cspD (Cold shock-like protein CspD) in Escherichia coli

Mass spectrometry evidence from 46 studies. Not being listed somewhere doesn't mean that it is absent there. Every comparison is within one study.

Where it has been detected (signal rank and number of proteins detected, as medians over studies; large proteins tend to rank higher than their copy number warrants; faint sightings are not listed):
cultured cells — no. 740 of 1800 (37 studies, middle half 520 to 980)
biofilm — no. 820 of 2100 (2 studies, 690 to 940)
cultured cells (Escherichia coli with Escherichia virus T7) — no. 980 of 2700 (1 study)
cultured cells (Escherichia coli with Piromyces finnis) — no. 890 of 1600 (1 study)
cultured cells (Escherichia coli with Escherichia phage hildybeyeler) — no. 1400 of 2400 (1 study)

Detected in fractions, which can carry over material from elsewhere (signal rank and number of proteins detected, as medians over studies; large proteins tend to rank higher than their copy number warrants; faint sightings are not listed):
cultured cells, insoluble fraction — no. 510 of 1900 (1 study)

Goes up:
Escherichia coli K-12 MG1655 cells; L31 deletion vs wild type: 2.5-fold (n=3)
Escherichia coli BW25113 cultures carrying the pMW118 vector; ssrA deletion vs wild type, both with pMW118 vector: 1.5-fold (n=3)
Escherichia coli clinical strain B36 cells; human serum vs RPMI medium, 2 h: 5.8-fold (n=6)
Escherichia coli clinical strain MS14384 cells; human serum vs RPMI medium, 2 h: 4.8-fold (n=6)
Escherichia coli clinical strain MS14387 cells; human serum vs RPMI medium, 2 h: 5.6-fold (n=6)
Escherichia coli K-12 cultures grown in LB; carbon starvation (4 h in M9 salts without carbon) vs exponential growth in LB: 8.6-fold (n=2)
Escherichia coli BW25113 cells grown anaerobically in LB with nitrate; tusA deletion vs wild type: 3.9-fold (n=3)
Escherichia coli BW25113 cells grown anaerobically in LB with nitrate; mnmA deletion vs wild type: 4.5-fold (n=3)

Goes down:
Escherichia coli cells; pta mutant vs wild type: 6-fold (n=3)
Escherichia coli MG1655 cells grown in LB; dnaKJ deletion vs wild type: 2.4-fold (n=2)
Escherichia coli MG1655 cells grown in LB; dnaKJ and lon deletion vs wild type: 1.5-fold (n=2)
Escherichia coli W3110 Δrha cells carrying a rhamnose-inducible expression vector, grown in LB; periplasmic hGH production (DsbA signal peptide) vs empty vector: 1.9-fold (n=3)
Escherichia coli W3110 Δrha cells carrying a rhamnose-inducible expression vector, grown in LB; periplasmic hGH production (Hbp signal peptide) vs empty vector: 5.2-fold (n=3)
Escherichia coli W3110 Δrha cells carrying a rhamnose-inducible expression vector, grown in LB; periplasmic hGH production (PhoA signal peptide) vs empty vector: 3.6-fold (n=3)
uropathogenic Escherichia coli CFT073 cells grown in MOPS glucose minimal medium; aerobic vs anaerobic growth, wild type: 2.1-fold (n=3)
Escherichia coli K-12 MG1655 cells grown in MOPS glucose minimal medium; aerobic vs anaerobic growth, wild type: 2.3-fold (n=3)
Escherichia coli K-12 cells growing in LB; 90 min outgrowth vs stationary phase (0 min): 3.8-fold (n=2)
Escherichia coli ATCC 25922 grown to early stationary phase in Mueller-Hinton broth; nitroxoline-resistant mutant M7 vs wild type: 2-fold (n=4)
Escherichia coli ATCC 25922 grown to early stationary phase in Mueller-Hinton broth; nitroxoline-resistant mutant M10 vs wild type: 1.7-fold (n=4)
Escherichia coli BW25113 cells grown anaerobically in LB with nitrate; 2,2'-dipyridyl (iron chelation) vs no chelator, in tusA deletion: 2.3-fold (n=3)
Escherichia coli ATCC 25922 cells grown in LB to early stationary phase; corramycin (0.125x MIC) vs DMSO: 5.8-fold (n=4)

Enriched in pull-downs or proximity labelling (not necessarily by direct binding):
soluble lysate of Escherichia coli on Ni-NTA columns; Resc4 pull-down vs column without bait: quantified only in Resc4 bait (n=2)

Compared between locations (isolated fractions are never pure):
Escherichia coli K-12 MG1655 cells grown in LB to early stationary phase; Tris/Triton X-100-soluble fraction vs Tris-soluble fraction: quantified only in Tris-soluble (n=3)